# ARHGEF3 (Rho guanine nucleotide exchange factor 3), Homo sapiens

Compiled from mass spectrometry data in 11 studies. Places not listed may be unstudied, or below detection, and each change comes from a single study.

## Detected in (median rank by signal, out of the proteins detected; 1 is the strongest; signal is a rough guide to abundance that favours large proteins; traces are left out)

• LS180 cells [#4900 of 11000 (1 study)]

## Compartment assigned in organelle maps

• mitochondrion (UniProt gives cytoplasm) [NCI-H2009 cells]

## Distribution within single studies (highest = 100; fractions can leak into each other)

• HCC70 cells 100, SK-BR-3 cells 69, HCC1954 cells 68, HCC1569 cells 66, down to HCC1187 cells 37
• HCC1143 cells 100, SUM149PT cells 88, BT-20 cells 75, HCC1419 cells 68, down to T47D cells 45
• TALL-104 cells 100, TMD5 cells 54, MOLT-17 cells 39, COG-LL-332h cells 37, down to 697 cells 4

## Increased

• 1000 U interferon-beta vs vehicle at time point 6 [primary human CD4 T cells]: 1.7-fold (n=4)
• 1000 U interferon-beta vs vehicle at time point 7 [primary human CD4 T cells]: 2-fold (n=4)
• FBL knockdown vs scrambled control, 96 h [cultured human cells]: 1.7-fold (n=3)

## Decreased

• covalent PIN1 inhibitor CL41 vs DMSO [cultured human cells]: 1.7-fold (n=2)
• covalent PIN1 inhibitor CL71 vs DMSO [cultured human cells]: 1.4-fold (n=2)
• iPSC 201B7 vs parental dermal fibroblasts [human induced pluripotent stem cells 201B7 vs human dermal fibroblasts HDF1388 in culture]: quantified only in Fibroblasts (n=3)
• large cell neuroendocrine carcinoma vs adenocarcinoma [early-stage non-small cell lung cancer tumours]: 1.3-fold (n=10)
• palbociclib (7 days) vs DMSO, serum-free medium for the last 24 h [human MDA-MB-231 breast cancer cells]: 1.6-fold (n=3)
• vvDD-IL2 vaccinia virus infection vs mock [human PANC-1 pancreatic carcinoma cells]: 1.3-fold (n=4)